Protein content of human bone marrow reticulocytes (1 to 347 of 1739)

Reticulocytes form in the bone marrow when erythroblasts expel their nucleus. The earliest ones stay in the marrow before being released into the blood, and they still carry mitochondria, ribosomes and the transferrin receptor used for iron uptake. This sample is immature reticulocytes isolated from human bone marrow, and their whole-cell proteome was measured by label-free mass spectrometry.

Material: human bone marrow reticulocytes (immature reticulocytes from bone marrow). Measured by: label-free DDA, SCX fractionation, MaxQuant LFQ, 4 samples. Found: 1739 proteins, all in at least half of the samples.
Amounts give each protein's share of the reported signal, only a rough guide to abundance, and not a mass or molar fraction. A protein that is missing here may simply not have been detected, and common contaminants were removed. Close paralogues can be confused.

Hemoglobin subunit beta (HBB) [P68871]: 28%; Hemoglobin subunit alpha (HBA1) [P69905]: 25%; Carbonic anhydrase 1 (CA1) [P00915]: 4.8%; Peroxiredoxin-2 (PRDX2) [P32119]: 2.6%; Hemoglobin subunit delta (HBD) [P02042]: 1.8%; Band 3 anion transport protein (SLC4A1) [P02730]: 1.5%; Carbonic anhydrase 2 (CA2) [P00918]: 1.4%; Spectrin alpha chain, erythrocytic 1 (SPTA1) [P02549]: 1.3%; Transferrin receptor protein 1 (TFRC) [P02786]: 1.1%; Elongation factor 1-alpha 1 (EEF1A1/EEF1A1P5/EEF1A2) [P68104]: 1.1%; Actin, cytoplasmic 1 (ACTB) [P60709]: 1%; Spectrin beta chain, erythrocytic (SPTB) [P11277]: 1%; Catalase (CAT) [P04040]: 0.89%; Tubulin alpha-1B chain (TUBA1B) [P68363]: 0.81%; Ankyrin-1 (ANK1) [P16157]: 0.59%; Tubulin beta-4B chain (TUBB4B) [P68371]: 0.53%; Heat shock protein HSP 90-alpha (HSP90AA1) [P07900]: 0.51%; Alpha-hemoglobin-stabilizing protein (AHSP) [Q9NZD4]: 0.51%; Hemoglobin subunit mu (HBM) [Q6B0K9]: 0.47%; Flavin reductase (NADPH) (BLVRB) [P30043]: 0.47%; Hemoglobin subunit gamma-1 (HBG1) [P69891]: 0.42%.
Heat shock cognate 71 kDa protein (HSPA8) [P11142]: 0.41%; Alpha-synuclein (SNCA) [P37840]: 0.39%; Methanethiol oxidase (SELENBP1) [Q13228]: 0.38%; Clathrin heavy chain 1 (CLTC) [Q00610]: 0.35%; Glyceraldehyde-3-phosphate dehydrogenase (GAPDH) [P04406]: 0.33%; Peroxiredoxin-6 (PRDX6) [P30041]: 0.33%; Talin-1 (TLN1) [Q9Y490]: 0.32%; Elongation factor 2 (EEF2) [P13639]: 0.32%; Porphobilinogen deaminase (HMBS) [P08397]: 0.28%; ATP synthase F(1) complex subunit beta, mitochondrial (ATP5F1B) [P06576]: 0.25%; Calmodulin-3 (CALM3/CALM2/CALM1) [P0DP25]: 0.24%; 60 kDa heat shock protein, mitochondrial (HSPD1) [P10809]: 0.22%; Peptidyl-prolyl cis-trans isomerase A (PPIA) [P62937]: 0.21%; T-complex protein 1 subunit beta (CCT2) [P78371]: 0.19%; ATP synthase F(1) complex subunit alpha, mitochondrial (ATP5F1A) [P25705]: 0.19%; Small ribosomal subunit protein uS2 (RPSA/RPSA2) [P08865]: 0.18%; Isocitrate dehydrogenase [NADP], mitochondrial (IDH2) [P48735]: 0.17%; 14-3-3 protein epsilon (YWHAE) [P62258]: 0.16%; Protein 4.2 (EPB42) [P16452]: 0.16%; Large ribosomal subunit protein P2 (RPLP2) [P05387]: 0.16%; Stomatin (STOM) [P27105]: 0.16%.
Myosin-9 (MYH9) [P35579]: 0.16%; Eukaryotic translation initiation factor 5A-1 (EIF5A/EIF5AL1) [P63241]: 0.16%; Fructose-bisphosphate aldolase A (ALDOA) [P04075]: 0.15%; Solute carrier family 2, facilitated glucose transporter member 1 (SLC2A1) [P11166]: 0.15%; Delta-aminolevulinic acid dehydratase (ALAD) [P13716]: 0.15%; Purine nucleoside phosphorylase (PNP) [P00491]: 0.14%; Heat shock protein HSP 90-beta (HSP90AB1) [P08238]: 0.14%; Pyruvate kinase PKLR (PKLR) [P30613]: 0.14%; Ubiquitin-ribosomal protein eS31 fusion protein (RPS27A/UBA52/UBB/…) [P62979]: 0.14%; Small ribosomal subunit protein eS7 (RPS7) [P62081]: 0.13%; Tubulin beta chain (TUBB) [P07437]: 0.13%; Small ribosomal subunit protein uS3 (RPS3) [P23396]: 0.13%; Phosphoglycerate kinase 1 (PGK1) [P00558]: 0.12%; Cofilin-1 (CFL1) [P23528]: 0.12%; Elongation factor 1-gamma (EEF1G) [P26641]: 0.12%; GTP-binding nuclear protein Ran (RAN) [P62826]: 0.12%; T-complex protein 1 subunit zeta (CCT6A) [P40227]: 0.12%; Transitional endoplasmic reticulum ATPase (VCP) [P55072]: 0.12%; T-complex protein 1 subunit gamma (CCT3) [P49368]: 0.12%; Eukaryotic initiation factor 4A-I (EIF4A1) [P60842]: 0.12%; Protein 4.1 (EPB41) [P11171]: 0.11%.
Bisphosphoglycerate mutase (BPGM) [P07738]: 0.11%; Small ribosomal subunit protein RACK1 (RACK1) [P63244]: 0.11%; T-complex protein 1 subunit alpha (TCP1) [P17987]: 0.1%; Profilin-1 (PFN1) [P07737]: 0.1%; Eukaryotic translation initiation factor 4 gamma 1 (EIF4G1) [Q04637]: 0.1%; Large ribosomal subunit protein uL1 (RPL10A) [P62906]: 0.099%; Protein S100-A6 (S100A6) [P06703]: 0.098%; Exportin-7 (XPO7) [Q9UIA9]: 0.097%; L-lactate dehydrogenase B chain (LDHB) [P07195]: 0.097%; Oxygen-dependent coproporphyrinogen-III oxidase, mitochondrial (CPOX) [P36551]: 0.096%; Large ribosomal subunit protein uL10 (RPLP0/RPLP0P6) [P05388]: 0.095%; Protein S100-A4 (S100A4) [P26447]: 0.094%; Ferrochelatase, mitochondrial (FECH) [P22830]: 0.093%; C-1-tetrahydrofolate synthase, cytoplasmic (MTHFD1) [P11586]: 0.092%; T-complex protein 1 subunit theta (CCT8) [P50990]: 0.089%; DNA damage-binding protein 1 (DDB1) [Q16531]: 0.089%; Peroxiredoxin-1 (PRDX1) [Q06830]: 0.089%; 55 kDa erythrocyte membrane protein (MPP1) [Q00013]: 0.088%; Triosephosphate isomerase (TPI1) [P60174]: 0.083%; Polyadenylate-binding protein 1 (PABPC1) [P11940]: 0.083%; AP-2 complex subunit alpha-1 (AP2A1) [O95782]: 0.079%.
NIF3-like protein 1 (NIF3L1) [Q9GZT8]: 0.078%; Aldehyde dehydrogenase 1A1 (ALDH1A1) [P00352]: 0.078%; Rab GDP dissociation inhibitor beta (GDI2) [P50395]: 0.077%; Small ribosomal subunit protein eS4, X isoform (RPS4X) [P62701]: 0.077%; T-complex protein 1 subunit delta (CCT4) [P50991]: 0.076%; Elongation factor 1-delta (EEF1D) [P29692]: 0.076%; T-complex protein 1 subunit eta (CCT7) [Q99832]: 0.073%; Large ribosomal subunit protein uL4 (RPL4) [P36578]: 0.073%; (E3-independent) E2 ubiquitin-conjugating enzyme (UBE2O) [Q9C0C9]: 0.073%; Nascent polypeptide-associated complex subunit alpha (NACA) [Q13765]: 0.069%; Glutamate--cysteine ligase catalytic subunit (GCLC) [P48506]: 0.068%; AP-2 complex subunit beta (AP2B1) [P63010]: 0.067%; Large ribosomal subunit protein eL6 (RPL6) [Q02878]: 0.067%; Hypoxanthine-guanine phosphoribosyltransferase (HPRT1) [P00492]: 0.067%; Small ribosomal subunit protein uS4 (RPS9) [P46781]: 0.067%; Importin-5 (IPO5) [O00410]: 0.067%; T-complex protein 1 subunit epsilon (CCT5) [P48643]: 0.066%; Protein DDI1 homolog 2 (DDI2) [Q5TDH0]: 0.066%; Ferritin heavy chain (FTH1) [P02794]: 0.066%; Adenylate kinase isoenzyme 1 (AK1) [P00568]: 0.064%; Ubiquitin-conjugating enzyme E2 variant 2 (UBE2V2) [Q15819]: 0.064%.
Uroporphyrinogen decarboxylase (UROD) [P06132]: 0.063%; Small ribosomal subunit protein uS13 (RPS18) [P62269]: 0.062%; Small ribosomal subunit protein uS10 (RPS20) [P60866]: 0.06%; Small ribosomal subunit protein eS12 (RPS12) [P25398]: 0.06%; Malate dehydrogenase, cytoplasmic (MDH1) [P40925]: 0.058%; Nucleosome assembly protein 1-like 4 (NAP1L4) [Q99733]: 0.058%; Thioredoxin-like protein 1 (TXNL1) [O43396]: 0.057%; Thioredoxin (TXN) [P10599]: 0.056%; Small ribosomal subunit protein uS15 (RPS13) [P62277]: 0.056%; Thioredoxin-dependent peroxide reductase, mitochondrial (PRDX3) [P30048]: 0.056%; Bifunctional phosphoribosylaminoimidazole carboxylase/phosphoribosylaminoimidazole succinocarboxamide synthetase (PAICS) [P22234]: 0.056%; Blood group Rh(D) polypeptide (RHD/RHCE) [Q02161]: 0.056%; Myosin-10 (MYH10) [P35580]: 0.055%; Glycophorin-A (GYPA) [P02724]: 0.055%; Glutamate--cysteine ligase regulatory subunit (GCLM) [P48507]: 0.054%; Large ribosomal subunit protein uL3 (RPL3) [P39023]: 0.054%; Small ribosomal subunit protein eS1 (RPS3A) [P61247]: 0.054%; Proteasome activator complex subunit 1 (PSME1) [Q06323]: 0.054%; Parkinson disease protein 7 (PARK7) [Q99497]: 0.054%; Trifunctional enzyme subunit alpha, mitochondrial (HADHA) [P40939]: 0.053%; Cullin-associated NEDD8-dissociated protein 1 (CAND1) [Q86VP6]: 0.053%.
Small ribosomal subunit protein eS10 (RPS10/RPS10P5) [P46783]: 0.052%; Alpha-enolase (ENO1) [P06733]: 0.052%; Galectin-3 (LGALS3) [P17931]: 0.051%; Small ribosomal subunit protein uS11 (RPS14) [P62263]: 0.051%; Small ribosomal subunit protein eS8 (RPS8) [P62241]: 0.051%; Small ribosomal subunit protein uS5 (RPS2) [P15880]: 0.05%; Endophilin-B2 (SH3GLB2) [Q9NR46]: 0.05%; ADP/ATP translocase 3 (SLC25A6/SLC25A4) [P12236]: 0.05%; Heat shock 70 kDa protein 1B (HSPA1B/HSPA1A) [P0DMV9]: 0.049%; Signal transducing adapter molecule 1 (STAM) [Q92783]: 0.048%; ADP-ribosylation factor 1 (ARF1/ARF3) [P84077]: 0.048%; Beta-adducin (ADD2) [P35612]: 0.048%; Small ribosomal subunit protein uS12 (RPS23) [P62266]: 0.048%; Calpastatin (CAST) [P20810]: 0.048%; Adapter SH3BGRL (SH3BGRL) [O75368]: 0.048%; Stress-70 protein, mitochondrial (HSPA9) [P38646]: 0.047%; Heterogeneous nuclear ribonucleoprotein K (HNRNPK) [P61978]: 0.046%; Alanine--tRNA ligase, cytoplasmic (AARS1) [P49588]: 0.046%; Protein-glutamine gamma-glutamyltransferase 2 (TGM2) [P21980]: 0.045%; Serine--tRNA ligase, cytoplasmic (SARS1) [P49591]: 0.045%; Sorting nexin-1 (SNX1) [Q13596]: 0.045%.
Eukaryotic translation initiation factor 3 subunit A (EIF3A) [Q14152]: 0.045%; Alpha-actinin-4 (ACTN4) [O43707]: 0.045%; 10 kDa heat shock protein, mitochondrial (HSPE1) [P61604]: 0.045%; Tubulin beta-2A chain (TUBB2A/TUBB2B) [Q13885]: 0.044%; Acylamino-acid-releasing enzyme (APEH) [P13798]: 0.044%; Small ribosomal subunit protein uS9 (RPS16) [P62249]: 0.044%; Ferritin light chain (FTL) [P02792]: 0.044%; Elongation factor 1-beta (EEF1B2) [P24534]: 0.044%; Albumin (ALB) [P02768]: 0.043%; Citrate synthase, mitochondrial (CS) [O75390]: 0.043%; Electron transfer flavoprotein subunit alpha, mitochondrial (ETFA) [P13804]: 0.043%; Transaldolase (TALDO1) [P37837]: 0.042%; ATP-dependent RNA helicase DDX3X (DDX3X) [O00571]: 0.042%; Tubulin--tyrosine ligase-like protein 12 (TTLL12) [Q14166]: 0.042%; Translationally-controlled tumor protein (TPT1) [P13693]: 0.042%; Ran-specific GTPase-activating protein (RANBP1) [P43487]: 0.042%; Large ribosomal subunit protein uL30 (RPL7) [P18124]: 0.042%; Ribose-phosphate pyrophosphokinase 1 (PRPS1) [P60891]: 0.041%; Large ribosomal subunit protein eL22 (RPL22) [P35268]: 0.041%; Dual specificity mitogen-activated protein kinase kinase 3 (MAP2K3) [P46734]: 0.041%; Large ribosomal subunit protein eL13 (RPL13) [P26373]: 0.041%.
Large ribosomal subunit protein uL22 (RPL17) [P18621]: 0.041%; Poly(rC)-binding protein 1 (PCBP1) [Q15365]: 0.041%; Alpha-adducin (ADD1) [P35611]: 0.041%; Large ribosomal subunit protein uL5 (RPL11) [P62913]: 0.041%; Eukaryotic translation initiation factor 3 subunit B (EIF3B) [P55884]: 0.04%; ATP-citrate synthase (ACLY) [P53396]: 0.04%; Large ribosomal subunit protein eL27 (RPL27) [P61353]: 0.04%; Ras-related protein Rab-11B (RAB11B/RAB11A) [Q15907]: 0.04%; Small ribosomal subunit protein eS17 (RPS17) [P08708]: 0.039%; Small ribosomal subunit protein eS19 (RPS19) [P39019]: 0.039%; SERPINE1 mRNA-binding protein 1 (SERBP1) [Q8NC51]: 0.039%; Superoxide dismutase [Cu-Zn] (SOD1) [P00441]: 0.038%; Tropomyosin alpha-3 chain (TPM3) [P06753]: 0.038%; Large ribosomal subunit protein eL20 (RPL18A) [Q02543]: 0.038%; Non-selective voltage-gated ion channel VDAC3 (VDAC3) [Q9Y277]: 0.038%; Ubiquitin carboxyl-terminal hydrolase 15 (USP15) [Q9Y4E8]: 0.038%; Glutathione S-transferase omega-1 (GSTO1) [P78417]: 0.038%; Aconitate hydratase, mitochondrial (ACO2) [Q99798]: 0.037%; Serotransferrin (TF) [P02787]: 0.037%; Proliferation-associated protein 2G4 (PA2G4) [Q9UQ80]: 0.037%; AP-2 complex subunit mu (AP2M1) [Q96CW1]: 0.037%.
Phosphatidylethanolamine-binding protein 1 (PEBP1) [P30086]: 0.037%; Bifunctional purine biosynthesis protein ATIC (ATIC) [P31939]: 0.037%; Myosin light chain 4 (MYL4) [P12829]: 0.036%; Glutathione S-transferase P (GSTP1) [P09211]: 0.036%; Small ribosomal subunit protein eS24 (RPS24) [P62847]: 0.036%; Small ribosomal subunit protein eS6 (RPS6) [P62753]: 0.036%; Hydroxyacylglutathione hydrolase, mitochondrial (HAGH) [Q16775]: 0.036%; Biliverdin reductase A (BLVRA) [P53004]: 0.036%; Elongation factor Tu, mitochondrial (TUFM) [P49411]: 0.036%; Proteasome inhibitor PI31 subunit (PSMF1) [Q92530]: 0.036%; Sorting nexin-3 (SNX3) [O60493]: 0.035%; Small ribosomal subunit protein eS25 (RPS25) [P62851]: 0.035%; Ubiquitin-like modifier-activating enzyme 1 (UBA1) [P22314]: 0.035%; D-dopachrome decarboxylase (DDT/DDTL) [P30046]: 0.035%; 14-3-3 protein beta/alpha (YWHAB) [P31946]: 0.035%; Eukaryotic translation initiation factor 3 subunit F (EIF3F) [O00303]: 0.035%; Fermitin family homolog 3 (FERMT3) [Q86UX7]: 0.034%; Hsc70-interacting protein (ST13/ST13P5) [P50502]: 0.034%; Sorcin (SRI) [P30626]: 0.033%; Large ribosomal subunit protein eL8 (RPL7A) [P62424]: 0.033%; Small ribosomal subunit protein uS17 (RPS11) [P62280]: 0.033%.
26S proteasome non-ATPase regulatory subunit 11 (PSMD11) [O00231]: 0.033%; Ornithine aminotransferase, mitochondrial (OAT) [P04181]: 0.033%; 14-3-3 protein zeta/delta (YWHAZ) [P63104]: 0.033%; Ubiquitin carboxyl-terminal hydrolase 14 (USP14) [P54578]: 0.033%; Protein phosphatase methylesterase 1 (PPME1) [Q9Y570]: 0.032%; Importin subunit beta-1 (KPNB1) [Q14974]: 0.032%; Calpain-1 catalytic subunit (CAPN1) [P07384]: 0.032%; Alpha-soluble NSF attachment protein (NAPA) [P54920]: 0.032%; Malate dehydrogenase, mitochondrial (MDH2) [P40926]: 0.032%; Large ribosomal subunit protein eL31 (RPL31) [P62899]: 0.032%; Stathmin (STMN1) [P16949]: 0.031%; Large ribosomal subunit protein uL23 (RPL23A) [P62750]: 0.031%; 14-3-3 protein eta (YWHAH) [Q04917]: 0.031%; 14-3-3 protein theta (YWHAQ) [P27348]: 0.03%; Eukaryotic translation initiation factor 2 subunit 1 (EIF2S1) [P05198]: 0.03%; Large ribosomal subunit protein uL11 (RPL12) [P30050]: 0.03%; E3 ubiquitin-protein ligase TRIM58 (TRIM58) [Q8NG06]: 0.03%; Ras-related protein Rab-1A (RAB1A) [P62820]: 0.03%; 26S proteasome regulatory subunit 6B (PSMC4) [P43686]: 0.03%; Glycophorin-C (GYPC) [P04921]: 0.029%; Large ribosomal subunit protein eL18 (RPL18) [Q07020]: 0.029%.
Chloride intracellular channel protein 1 (CLIC1) [O00299]: 0.029%; Large ribosomal subunit protein uL6 (RPL9) [P32969]: 0.029%; Prohibitin 1 (PHB1) [P35232]: 0.029%; Transmembrane and coiled-coil domains protein 2 (TMCC2) [O75069]: 0.029%; Large ribosomal subunit protein eL14 (RPL14) [P50914]: 0.029%; F-box only protein 7 (FBXO7) [Q9Y3I1]: 0.029%; Y-box-binding protein 1 (YBX1) [P67809]: 0.028%; Asparagine--tRNA ligase, cytoplasmic (NARS1) [O43776]: 0.028%; Heat shock protein beta-1 (HSPB1) [P04792]: 0.028%; MICOS complex subunit MIC60 (IMMT) [Q16891]: 0.028%; Tensin-1 (TNS1) [Q9HBL0]: 0.027%; 6-phosphogluconate dehydrogenase, decarboxylating (PGD) [P52209]: 0.027%; Stress-induced-phosphoprotein 1 (STIP1) [P31948]: 0.027%; Heat shock 70 kDa protein 4 (HSPA4) [P34932]: 0.027%; Small ribosomal subunit protein uS8 (RPS15A) [P62244]: 0.027%; Cytochrome c oxidase subunit 2 (MT-CO2) [P00403]: 0.027%; Heme-binding protein 1 (HEBP1) [Q9NRV9]: 0.027%; Large ribosomal subunit protein uL14 (RPL23) [P62829]: 0.026%; Ubiquitin carboxyl-terminal hydrolase 9X (USP9X) [Q93008]: 0.026%; Histone H4 (H4C1) [P62805]: 0.026%; Phosphatidylinositol-binding clathrin assembly protein (PICALM) [Q13492]: 0.026%.
Dematin (DMTN) [Q08495]: 0.026%; Ubiquitin thioesterase OTU1 (YOD1) [Q5VVQ6]: 0.026%; Proteasome subunit alpha type-7 (PSMA7) [O14818]: 0.025%; Ribose-5-phosphate isomerase (RPIA) [P49247]: 0.025%; Ubiquitin-conjugating enzyme E2 H (UBE2H) [P62256]: 0.025%; Eukaryotic translation initiation factor 3 subunit L (EIF3L) [Q9Y262]: 0.025%; PITH domain-containing protein 1 (PITHD1) [Q9GZP4]: 0.025%; Phosphatidylinositol 5-phosphate 4-kinase type-2 alpha (PIP4K2A) [P48426]: 0.025%; Cytochrome b-c1 complex subunit 1, mitochondrial (UQCRC1) [P31930]: 0.025%; Large ribosomal subunit protein eL15 (RPL15) [P61313]: 0.025%; Large ribosomal subunit protein eL24 (RPL24) [P83731]: 0.024%; Histone H2B type 1-L (H2BC13/H2BC14/H2BC15/…) [Q99880]: 0.024%; Large ribosomal subunit protein uL24 (RPL26/RPL26L1) [P61254]: 0.024%; Microtubule-associated protein RP/EB family member 1 (MAPRE1) [Q15691]: 0.024%; Large ribosomal subunit protein P1 (RPLP1) [P05386]: 0.024%; UV excision repair protein RAD23 homolog A (RAD23A) [P54725]: 0.024%; 14-3-3 protein gamma (YWHAG) [P61981]: 0.024%; Nucleoside diphosphate kinase A (NME1) [P15531]: 0.024%; Myosin regulatory light chain 12A (MYL12A/MYL12B/MYL9) [P19105]: 0.024%; Prohibitin-2 (PHB2) [Q99623]: 0.023%; Serine/threonine-protein kinase OSR1 (OXSR1) [O95747]: 0.023%.
Copper chaperone for superoxide dismutase (CCS) [O14618]: 0.023%; Proteasome subunit alpha type-5 (PSMA5) [P28066]: 0.023%; RuvB-like 1 (RUVBL1) [Q9Y265]: 0.023%; Ubiquitin-conjugating enzyme E2 L3 (UBE2L3/UBE2L5) [P68036]: 0.023%; 26S proteasome regulatory subunit 6A (PSMC3) [P17980]: 0.023%; Nucleosome assembly protein 1-like 1 (NAP1L1) [P55209]: 0.023%; Trifunctional enzyme subunit beta, mitochondrial (HADHB) [P55084]: 0.023%; Ras-related protein Rab-10 (RAB10) [P61026]: 0.023%; Ran GTPase-activating protein 1 (RANGAP1) [P46060]: 0.023%; Ubiquitin carboxyl-terminal hydrolase 5 (USP5) [P45974]: 0.023%; Large ribosomal subunit protein uL2 (RPL8) [P62917]: 0.023%; Calcium-regulated heat-stable protein 1 (CARHSP1) [Q9Y2V2]: 0.022%; S-phase kinase-associated protein 1 (SKP1) [P63208]: 0.022%; Cytochrome b-c1 complex subunit 2, mitochondrial (UQCRC2) [P22695]: 0.022%; Tropomodulin-1 (TMOD1) [P28289]: 0.022%; Eukaryotic peptide chain release factor GTP-binding subunit ERF3A (GSPT1) [P15170]: 0.022%; 26S proteasome non-ATPase regulatory subunit 13 (PSMD13) [Q9UNM6]: 0.022%; Programmed cell death 6-interacting protein (PDCD6IP) [Q8WUM4]: 0.022%; Large ribosomal subunit protein eL33 (RPL35A) [P18077]: 0.022%; Aspartate--tRNA ligase, cytoplasmic (DARS1) [P14868]: 0.022%; Hemoglobin subunit theta-1 (HBQ1) [P09105]: 0.022%.
Prothymosin alpha (PTMA) [P06454]: 0.022%; COP9 signalosome complex subunit 4 (COPS4) [Q9BT78]: 0.021%; 2-oxoglutarate dehydrogenase complex component E1 (OGDH) [Q02218]: 0.021%; Non-selective voltage-gated ion channel VDAC1 (VDAC1) [P21796]: 0.021%; Valine--tRNA ligase (VARS1) [P26640]: 0.021%; Lactoylglutathione lyase (GLO1) [Q04760]: 0.021%; Non-selective voltage-gated ion channel VDAC2 (VDAC2) [P45880]: 0.021%; Proteasome subunit alpha type-6 (PSMA6) [P60900]: 0.021%; Obg-like ATPase 1 (OLA1) [Q9NTK5]: 0.021%; Large ribosomal subunit protein uL18 (RPL5) [P46777]: 0.021%; V-type proton ATPase catalytic subunit A (ATP6V1A) [P38606]: 0.021%; WD repeat-containing protein 1 (WDR1) [O75083]: 0.021%; Exportin-2 (CSE1L) [P55060]: 0.021%; 3-mercaptopyruvate sulfurtransferase (MPST) [P25325]: 0.021%; Poly(rC)-binding protein 2 (PCBP2) [Q15366]: 0.021%; 26S proteasome regulatory subunit 7 (PSMC2) [P35998]: 0.021%; Eukaryotic translation initiation factor 3 subunit C (EIF3C/EIF3CL) [Q99613]: 0.02%; Guanine nucleotide exchange factor for Rab-3A (RAB3IL1) [Q8TBN0]: 0.02%; Very long-chain specific acyl-CoA dehydrogenase, mitochondrial (ACADVL) [P49748]: 0.02%; Heterogeneous nuclear ribonucleoprotein Q (SYNCRIP) [O60506]: 0.02%; S-formylglutathione hydrolase (ESD) [P10768]: 0.02%.
NSFL1 cofactor p47 (NSFL1C) [Q9UNZ2]: 0.02%; AP-1 complex subunit beta-1 (AP1B1) [Q10567]: 0.02%; Carbonic anhydrase 3 (CA3) [P07451]: 0.02%; NAD(P) transhydrogenase, mitochondrial (NNT) [Q13423]: 0.02%; Large ribosomal subunit protein eL19 (RPL19) [P84098]: 0.02%; 26S proteasome non-ATPase regulatory subunit 1 (PSMD1) [Q99460]: 0.02%; Protein-L-isoaspartate(D-aspartate) O-methyltransferase (PCMT1) [P22061]: 0.02%; Small ribosomal subunit protein eS21 (RPS21) [P63220]: 0.02%; ATP-binding cassette sub-family B member 10, mitochondrial (ABCB10) [Q9NRK6]: 0.02%; Eukaryotic translation initiation factor 1A, Y-chromosomal (EIF1AY) [O14602]: 0.02%; Small ribosomal subunit protein uS7 (RPS5) [P46782]: 0.02%; Leucine--tRNA ligase, cytoplasmic (LARS1) [Q9P2J5]: 0.02%; Electron transfer flavoprotein subunit beta (ETFB) [P38117]: 0.02%; Large ribosomal subunit protein uL15 (RPL27A) [P46776]: 0.019%; Exportin-1 (XPO1) [O14980]: 0.019%; Aquaporin-1 (AQP1) [P29972]: 0.019%; E3 ubiquitin-protein ligase UBR4 (UBR4) [Q5T4S7]: 0.019%; Dihydrolipoyl dehydrogenase, mitochondrial (DLD) [P09622]: 0.019%; Small ribosomal subunit protein eS28 (RPS28) [P62857]: 0.019%; Inorganic pyrophosphatase (PPA1) [Q15181]: 0.019%; Eukaryotic translation initiation factor 3 subunit M (EIF3M) [Q7L2H7]: 0.019%.
Phenylalanine--tRNA ligase beta subunit (FARSB) [Q9NSD9]: 0.019%; UDP-N-acetylglucosamine--peptide N-acetylglucosaminyltransferase 110 kDa subunit (OGT) [O15294]: 0.019%; Vacuolar protein sorting-associated protein 35 (VPS35) [Q96QK1]: 0.019%; Annexin A7 (ANXA7) [P20073]: 0.019%; Proteasome subunit beta type-4 (PSMB4) [P28070]: 0.019%; Condensin complex subunit 1 (NCAPD2) [Q15021]: 0.019%; Eukaryotic translation initiation factor 2 subunit 2 (EIF2S2) [P20042]: 0.019%; Metalloreductase STEAP3 (STEAP3) [Q658P3]: 0.019%; Large ribosomal subunit protein uL16 (RPL10) [P27635]: 0.018%; Large ribosomal subunit protein uL29 (RPL35) [P42766]: 0.018%; MOB kinase activator 1B (MOB1B/MOB1A) [Q7L9L4]: 0.018%.

Haemoglobins, carbonic anhydrases and the band 3–spectrin–ankyrin membrane skeleton lead the list. Transferrin receptor 1 ranks near the top, and mitochondrial proteins (ATP synthase alpha and beta, HSPD1, IDH2) and ribosomal proteins are well represented, as expected for cells that have not yet cleared their organelles. Preparations from marrow may carry traces of other marrow cells and plasma.